**Arabidopsis thaliana At1g51890 (Probable LRR receptor-like protein kinase At1g51890)**

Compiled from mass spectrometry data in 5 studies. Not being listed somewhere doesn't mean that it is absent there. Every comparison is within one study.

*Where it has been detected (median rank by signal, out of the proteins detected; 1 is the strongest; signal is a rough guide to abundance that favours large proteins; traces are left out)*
  root — no. 1000 of 7600 (3 studies, 1000 to 1100)

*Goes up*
  pNHP2 line vs wild type [leaves of 28-day-old Arabidopsis thaliana plants]: 1.6x (n=3)
  nitrogen starvation vs control with nitrogen, in atg7 knockout [Arabidopsis thaliana plants]: 2x (n=4)
  nitrogen starvation vs control with nitrogen, in atg8 nine-gene mutant [Arabidopsis thaliana plants]: quantified only in atg8 N starvation (n=4)

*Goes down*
  10 mM KNO3 vs 1 mM KNO3, in anac mutant [roots of 11-day-old Arabidopsis thaliana seedlings]: 1.6x (n=3)